# Homo sapiens WNT5A, Protein Wnt-5a

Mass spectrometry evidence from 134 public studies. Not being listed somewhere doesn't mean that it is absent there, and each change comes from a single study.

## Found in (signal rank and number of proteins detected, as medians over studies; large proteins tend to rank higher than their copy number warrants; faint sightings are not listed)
• HFFF2 cells	#350 of 6700 (1 study)
• foreskin fibroblasts	#730 of 7200 (1 study)
• lens capsule	#240 of 680 (2 studies, 150 to 330)
• fibroblasts	#1000 of 7300 (3 studies, 420 to 2400)
• brain organoids (Homo sapiens with Oropouche virus)	#860 of 5200 (1 study)
• MRC-5 cells (Homo sapiens with Simian adenovirus Y25 with Severe acute respiratory syndrome coronavirus 2)	#930 of 5900 (1 study)
• astrocytes (Homo sapiens with Severe acute respiratory syndrome coronavirus 2)	#950 of 5600 (1 study)
• fibroblasts (Homo sapiens with Murine respirovirus)	#1100 of 7300 (1 study)
• HFFF-TERT fibroblasts	#1100 of 6900 (2 studies, 670 to 1500)
• 3D bone model	#780 of 3300 (1 study)
• MRC-5 cells	#1000 of 5900 (1 study)
• astrocytes (Homo sapiens with Human immunodeficiency virus 1 with Severe acute respiratory syndrome coronavirus 2)	#1100 of 5600 (1 study)
• HFFF-TERT fibroblasts (Homo sapiens with Vaccinia virus)	#1200 of 6900 (2 studies, 720 to 1700)
• CHME3 cells	#960 of 3800 (1 study)
• Hs68 cells	#570 of 1200 (1 study)
• hTERT-BJ-5ta fibroblasts	#820 of 2300 (1 study)
• fibroblasts (Homo sapiens with human cytomegalovirus)	#1500 of 6600 (1 study)
• HFFF-TERT fibroblasts (Homo sapiens with Human betaherpesvirus 5)	#1500 of 7000 (2 studies, 1300 to 1800)
• iPSC-derived cardioids	#1300 of 4600 (1 study)
• BT40 cells	#1300 of 4600 (1 study)
• HFF-1 cells (Homo sapiens with Monkeypox virus)	#1100 of 3000 (1 study)
• myospheres	#1000 of 2500 (1 study)
• fibroblasts (Homo sapiens with Human betaherpesvirus 5)	#1700 of 6900 (1 study)
• astrocytes	#1600 of 5600 (1 study)
• mesangial cells	#1800 of 6800 (1 study)
• retinal pigment epithelium	#2000 of 7100 (1 study)
• HFFF2 cells (Homo sapiens with Human betaherpesvirus 5)	#1900 of 6800 (1 study)
• BJ-5ta cells	#2000 of 6400 (1 study)
• DKFZ-BT40 cells	#1900 of 5600 (1 study)
• IMR-90 cells	#2200 of 7500 (1 study)
• dermal fibroblasts	#2000 of 5800 (4 studies, 1800 to 2700)
• anterior lens capsule	#2000 of 5500 (1 study)
• dental pulp stem cells	#1800 of 4400 (1 study)
• HFFF-TERT fibroblasts (Homo sapiens with human cytomegalovirus)	#2100 of 5800 (1 study)
• MD55A3 cells	#2400 of 7700 (1 study)
• U-87 MG cells	#2100 of 5400 (2 studies, 1400 to 2800)
• skin fibroblasts	#2000 of 4900 (4 studies, 1000 to 2600)
• C-28/I2 cells	#1800 of 3800 (1 study)
• HFF-1 cells	#2100 of 4700 (4 studies, 1000 to 5700)
• Hs 578T cells	#2400 of 5800 (1 study)
• iPSC-derived endothelial cells	#2600 of 6700 (1 study)
• DKFZ-BT66 cells	#2500 of 5700 (1 study)
• Ewing sarcoma cells	#2800 of 7300 (1 study)
• NCH82 cells	#1700 of 2600 (1 study)
• placenta barrier model	#2900 of 7000 (1 study)
• DAOY cells	#2900 of 7000 (1 study)
• iPSC-derived astrocytes (Homo sapiens with JC polyomavirus)	#3100 of 7600 (1 study)
• lentoid bodies	#3300 of 8700 (1 study)
• cervical squamous cell carcinoma cells	#3100 of 6300 (1 study)
• 1BR3-hTERT cells	#3400 of 7400 (1 study)
• H4 cells	#2900 of 5100 (1 study)
• cardiac organoids	#3000 of 5100 (2 studies, 1800 to 4200)
• head and neck squamous cell carcinoma tumor	#4100 of 9200 (1 study)
• iPSC-derived cardiomyocytes	#4600 of 11000 (1 study)
• Merkel cell carcinoma xenograft tumor (Homo sapiens with Mus musculus)	#4700 of 11000 (1 study)
• A375 cells	#4000 of 7600 (2 studies, 3700 to 4300)
• iPSC-derived astrocytes	#3900 of 6900 (2 studies, 2900 to 4800)
• colon	#3200 of 4800 (1 study)
• SK-N-SH cells (Homo sapiens with Severe acute respiratory syndrome coronavirus 2)	#3200 of 4600 (1 study)
• midbrain organoids	#3800 of 6300 (1 study)
• granulosa cells	#3700 of 5700 (1 study)
• tumor	#3900 of 6200 (1 study)
• HT-1080 cells	#4700 of 8900 (1 study)
• urothelial cells (Homo sapiens with BK polyomavirus)	#4400 of 7500 (1 study)
• urothelial cells	#4400 of 7500 (1 study)
• cholangiocytes	#4400 of 7500 (1 study)
• GAMG cells	#4200 of 6600 (1 study)
• Ewing sarcoma xenograft tumors (Homo sapiens with Mus musculus)	#3800 of 5600 (1 study)
• D283 Med cells	#5100 of 9600 (1 study)
• telencephalic organoids	#4000 of 5900 (1 study)
• BT-20 cells	#4700 of 8100 (1 study)
• iPSC-derived neurons	#4300 of 6600 (1 study)
• BT-549 cells	#4600 of 7500 (1 study)
• iPSC-derived neural cells	#4900 of 8300 (1 study)
• iPSC-derived midbrain progenitor cells	#4400 of 6700 (1 study)
• renal proximal tubular epithelial cells	#4700 of 7500 (1 study)
• renal proximal tubular epithelial cells (Homo sapiens with BK polyomavirus)	#4800 of 7500 (1 study)
• mesenchymal stem cells	#4600 of 6900 (2 studies, 4200 to 5000)
• embryoid bodies	#5400 of 9000 (1 study)
• embryonic stem cells	#5500 of 9000 (1 study)
• cerebral organoids	#5200 of 7800 (1 study)
• pancreatic tumor	#5300 of 7600 (1 study)
• lung	#6200 of 9800 (2 studies, 5500 to 7000)
• colorectal tumor	#6700 of 10000 (1 study)

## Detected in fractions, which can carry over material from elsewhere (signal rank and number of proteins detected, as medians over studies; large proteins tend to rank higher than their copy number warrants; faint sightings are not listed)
• UM-UC-3 cells, extracellular matrix	#23 of 650 (1 study)
• iPSC-derived cardiac fibroblast matrix, decellularized extracellular matrix	#74 of 5700 (1 study)
• J82 cells, extracellular matrix	#57 of 430 (1 study)
• mesenchymal stromal cells, extracellular vesicles	#200 of 2200 (1 study)
• kidney organoids, extracellular matrix	#270 of 3500 (1 study)
• HFFF-TERT fibroblasts, cell surface	#230 of 1900 (2 studies, 170 to 280)
• HF-TERT fibroblasts, cell surface (Homo sapiens with human cytomegalovirus)	#250 of 1700 (1 study)
• cardiac progenitor cells, extracellular vesicles	#210 of 1100 (1 study)
• RPE-1 cells, cell-derived extracellular matrix	#220 of 1200 (1 study)
• iPSC-derived astrocytes, extracellular vesicles	#460 of 3600 (1 study)
• T24 cells, extracellular matrix	#230 of 880 (1 study)
• fibroblasts, organelles (Homo sapiens with Murine respirovirus)	#710 of 6700 (1 study)
• placental mesenchymal stromal cells, extracellular vesicles	#260 of 880 (1 study)
• fibroblasts, organelles	#720 of 6700 (1 study)
• HEK293T cells, extracellular vesicles	#670 of 4200 (1 study)
• iPSC-derived astrocytes, extracellular vesicles (Homo sapiens with JC polyomavirus)	#710 of 3600 (1 study)
• stem cells from human exfoliated deciduous teeth, culture medium	#550 of 2100 (1 study)
• pancreatic stellate cells, culture medium	#570 of 2100 (1 study)
• dental pulp stem cells, culture medium	#600 of 2300 (1 study)
• vascular smooth muscle cells, extracellular vesicles	#980 of 3900 (1 study)
• LAPC-4 cells, extracellular vesicles	#1300 of 5600 (1 study)
• fibroblasts, nucleus	#1400 of 6600 (1 study)
• IMR-90 cells, insoluble fraction	#1600 of 7300 (1 study)
• fibroblasts, nucleus (Homo sapiens with Murine respirovirus)	#1600 of 6600 (1 study)
• engineered vascular tissue, ECM-enriched extract (guanidine)	#2100 of 7800 (1 study)
• IMR-90 cells, soluble fraction	#2000 of 7100 (1 study)

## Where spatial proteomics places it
• dense cytosol (UniProt gives secreted and extracellular space)	MRC-5 cells, fibroblasts
• plasma membrane	HEK293 cells, SGBS preadipocytes

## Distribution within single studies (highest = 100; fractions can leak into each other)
• bone cancer cell lines 100, central nervous system cancer cell lines 87, pleura cancer cell lines 42, thyroid cancer cells 42, down to endometrium cancer cell lines 8
• BT-20 cells 100, SUM149PT cells 74, MDA-MB-157 cells 34, HCC1143 cells 26, down to T47D cells 18
• foreskin fibroblasts 100, embryoid bodies 10, induced pluripotent stem cells 8
• foreskin fibroblasts 100, embryoid bodies 28, embryonic stem cells 25
• foreskin fibroblasts 100, embryoid bodies 36, embryonic stem cells 25
• iPSC-derived endothelial cells 100
• RPE1 cells 100, U2OS cells 47, HEK293T cells 33, HCT116 cells 5

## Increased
• riboflavin-deficient vs 1 µM riboflavin medium, 96 h, in human A375 melanoma cells: 1.9-fold (n=5)
• riboflavin-deficient vs 1 µM riboflavin medium, 144 h, in human A375 melanoma cells: 2.1-fold (n=5)
• osteogenic induction for 14 days vs growth medium (day 0), mock control cells, in human ASC/TERT1 adipose-derived mesenchymal stem cells carrying an empty vector: 2.4-fold (n=3)
• SARS-CoV-2 infection vs mock, in primary human brain astrocytes cultured from healthy cortical tissue: 2-fold (n=3)
• HIV-1 and SARS-CoV-2 co-infection vs mock, in primary human brain astrocytes cultured from healthy cortical tissue: 1.7-fold (n=3)
• triple-negative breast tumor vs matched adjacent non-tumor tissue, in surgically resected breast tissue from patients with triple-negative breast cancer: quantified only in TNBC tumor (n=9)
• day 120 vs day 0 of differentiation, in human cerebral organoids derived from stem cells: 2.4-fold (n=4)
• embryoid body differentiation vs undifferentiated stem cells, in embryoid bodies differentiated from human HS980 embryonic stem cells vs human HS980 embryonic stem cells: 1.4-fold (n=3)
• MG132 (from 2 h after infection) vs no MG132, in vaccinia virus infection at 12 h, in human HFFF-TERT fibroblasts: 1.3-fold (n=3)
• CD44 siRNA knockdown vs control, in human Hs578T breast cancer cells: 1.3-fold (n=3)
• RSL3 vs vehicle (DMSO), in human HT-1080 fibrosarcoma cells: 1.5-fold (n=3)
• DMAG-17 (3 days) vs untreated, in proliferative early-passage human IMR90 lung fibroblasts: 1.7-fold (n=3)
• pro-fibrotic conditions (no bFGF, higher seeding density) vs control (bFGF), in decellularized extracellular matrix deposited by iPSC-derived cardiac fibroblasts: 2.6-fold (n=3)
• iPSC-derived endothelial cells (day 21) vs undifferentiated iPSCs, in human iPSC-derived endothelial cells vs human induced pluripotent stem cells: quantified only in iEC (n=3)
• squamous cell carcinoma vs adenocarcinoma, in early-stage non-small cell lung cancer tumours: 1.8-fold (n=32)
• 25% cell-free amniotic fluid vs none, both with TGFb, in human LX2 hepatic stellate cells: 1.7-fold (n=3)
• TGF-β1 vs untreated, in human LX-2 hepatic stellate cell line lysates: 2-fold (n=6)
• day 3 vs day 0 of neuronal induction, 2D culture, in human ReNcell neural stem cells differentiated into neurons: 3.2-fold (n=2)
• day 8 vs day 0 of neuronal induction, 2D culture, in human ReNcell neural stem cells differentiated into neurons: 3.4-fold (n=2)
• day 18 vs day 0 of neuronal induction, 2D culture, in human ReNcell neural stem cells differentiated into neurons: 3.7-fold (n=2)
• day 3 vs day 0 of neuronal induction, 3D culture, in human ReNcell neural stem cells differentiated into neurons: 2.6-fold (n=2); this study has 2 more such comparisons
• 10 µM TBBPA vs DMSO (4 days), in in vitro differentiated human SGBS adipocytes: 1.7-fold (n=4)
• 10 µM TCBPA vs DMSO (4 days), in in vitro differentiated human SGBS adipocytes: 1.8-fold (n=4)
• 10 µM TBBPA vs DMSO (8 days), in in vitro differentiated human SGBS adipocytes: 1.9-fold (n=4)
• 10 µM TCBPA vs DMSO (8 days), in in vitro differentiated human SGBS adipocytes: 1.7-fold (n=4)
• aging vs control, in human WI-38 fibroblast cells: 2-fold

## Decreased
• about 26 weeks vs about 20 weeks of gestation, in albumin-depleted amniotic fluid from pregnant women: 1.4-fold (n=7)
• term vs second trimester gestation, in extracellular vesicles isolated from human amniotic fluid: 3.4-fold (n=6)
• prototypic OROV BeAn infection vs mock, in brain organoids derived from human induced pluripotent stem cells: 1.8-fold (n=3)
• hESC-macrophage engraftment vs no macrophages, day 3, in engineered cardiac microtissues from human embryonic stem cell-derived cardiomyocytes and fibroblasts: 2.9-fold (n=7)
• doxycycline-induced EWSR1-ERG knockdown vs untreated, in human CHLA-25 Ewing sarcoma cells with doxycycline-inducible EWSR1-ERG shRNA: 1.7-fold (n=3)
• hypoxia (1% O2, 1 week) vs normoxia (21% O2), in human HEK293 wild-type cells: quantified only in Normoxia (n=3)
• doxycycline-induced SPG7 E409Q vs uninduced (DMSO), in human HEK cells with inducible His-tagged SPG7: 1.8-fold (n=5)
• HCMV infection (48 h) vs mock, in wild-type cells, in human HFF-1 foreskin fibroblasts: 4-fold (n=4)
• HCMV infection (72 h) vs mock, in wild-type cells, in human HFF-1 foreskin fibroblasts: 5.3-fold (n=4)
• HCMV infection (72 h) vs mock, in ZAP knockout cells, in human HFF-1 foreskin fibroblasts: 2.2-fold (n=4)
• day 7 of neuronal induction vs undifferentiated iPSCs, in human iPSC-derived cells carrying doxycycline-inducible NGN2, cultured feeder-free: quantified only in iPSC (n=3)
• iPSC 201B7 vs parental dermal fibroblasts, in human induced pluripotent stem cells 201B7 vs human dermal fibroblasts HDF1388 in culture: quantified only in Fibroblasts (n=3)
• differentiation day 1 (24 h) vs proliferating myoblasts (day -1), in immortalized human KM155C25 skeletal muscle satellite cells: 1.9-fold (n=3)
• differentiation day 2 (48 h) vs proliferating myoblasts (day -1), in immortalized human KM155C25 skeletal muscle satellite cells: 2-fold (n=3)
• differentiation day 3 (72 h) vs proliferating myoblasts (day -1), in immortalized human KM155C25 skeletal muscle satellite cells: 1.9-fold (n=3)
• differentiation day 4 (96 h) vs proliferating myoblasts (day -1), in immortalized human KM155C25 skeletal muscle satellite cells: 1.7-fold (n=3)
• MALAT1 knockdown vs negative control, in human LM3 hepatocellular carcinoma cells: quantified only in control (n=3)
• IGF1 supplementation vs none, day 1 of differentiation, in primary human myotubes differentiated in culture from skeletal muscle myoblasts in serum-free medium: 3.1-fold (n=4)
• IGF1 supplementation vs none, day 5 of differentiation, in primary human myotubes differentiated in culture from skeletal muscle myoblasts in serum-free medium: 3.2-fold (n=4)
• IGF1 supplementation vs none, day 7 of differentiation, in primary human myotubes differentiated in culture from skeletal muscle myoblasts in serum-free medium: 3.3-fold (n=4)
• IGF1 supplementation vs none, day 8 of differentiation, in primary human myotubes differentiated in culture from skeletal muscle myoblasts in serum-free medium: 4.6-fold (n=4)
• IGF1 supplementation vs none, day 9 of differentiation, in primary human myotubes differentiated in culture from skeletal muscle myoblasts in serum-free medium: 2.6-fold (n=4)
• 12 h after enzymatic dissociation vs undissociated monolayer, in human induced pluripotent stem cell-derived retinal pigment epithelium monolayers: 2.6-fold (n=3)
• 48 h after enzymatic dissociation vs undissociated monolayer, in human induced pluripotent stem cell-derived retinal pigment epithelium monolayers: 2.1-fold (n=3)
• rosiglitazone vs DMSO (8 days), in in vitro differentiated human SGBS adipocytes: 1.6-fold (n=3)
• SW620 vs SW480 cells, in human SW620 colorectal adenocarcinoma cells vs human SW480 colorectal adenocarcinoma cells: 2.2-fold (n=3)
• day 60 vs day 40, in intact dorsal forebrain-enriched telencephalic organoids grown from human H9 embryonic stem cells: 2.6-fold (n=3)

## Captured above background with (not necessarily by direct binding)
• anti-PD-L1 proximity biotinylation pull-down vs IgG1 isotype control, in streptavidin pull-downs of surface proximity-biotinylated proteins from human BLM melanoma cells: 3-fold (n=3)
• 45S rRNA FISH+ labeling vs control, in streptavidin pull-downs of biotinylated proteins from fixed human cultured cells: quantified only in 45S rRNA FISH+ (n=3)

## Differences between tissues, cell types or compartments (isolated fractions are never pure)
• P1 subpopulation vs unfractionated bulk sEVs, in Homo sapiens cardiac progenitor cells extracellular vesicles: 2-fold lower (n=4)
• fibroblasts vs iPSCs, in Homo sapiens: 12-fold higher (n=3)
• foreskin fibroblasts vs H9 embryonic stem cells, in Homo sapiens: 3.9-fold higher (n=3)
• foreskin fibroblasts vs HS980 embryonic stem cells, in Homo sapiens: 3.8-fold higher (n=3)
• nuclear vs cytoplasmic fraction, mock-infected, in Homo sapiens foreskin fibroblasts: 2.2-fold lower (n=3)